Zea mays LOC100282938 Fibrillin1

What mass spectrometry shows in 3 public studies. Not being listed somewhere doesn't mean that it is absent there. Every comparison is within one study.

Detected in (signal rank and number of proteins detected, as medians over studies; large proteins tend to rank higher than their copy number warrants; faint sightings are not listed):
- leaf: #330 of 1500 (2 studies, 220 to 440)

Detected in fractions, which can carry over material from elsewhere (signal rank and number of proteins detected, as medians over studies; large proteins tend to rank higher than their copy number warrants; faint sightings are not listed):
- leaf, depleted of abundant proteins: #480 of 2100 (1 study)

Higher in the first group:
- low nitrogen (10% N) vs high nitrogen (100% N), in leaves of popcorn inbred line P2 (high nitrogen use efficiency) at V6 stage: 2.1× (n=3)